Title: Neurosecretory protein VGF (VGF) in Bos taurus [P86435]

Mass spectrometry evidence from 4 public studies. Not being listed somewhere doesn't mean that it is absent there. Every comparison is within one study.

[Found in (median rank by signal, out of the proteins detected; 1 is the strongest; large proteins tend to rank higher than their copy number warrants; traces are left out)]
  anterior pituitary | rank 180 of 3800 (1 study)
  arcuate nucleus | rank 390 of 4300 (1 study)
  vitreous humor | rank 500 of 1200 (1 study)
  MDBK cells | rank 1500 of 3100 (1 study)
  MDBK cells (Bos taurus with Caprine alphaherpesvirus 1) | rank 1500 of 3100 (1 study)

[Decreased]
  high plane of nutrition vs moderate plane of nutrition — anterior pituitary gland of 21-week-old Angus heifer calves — 1.9× (n=12)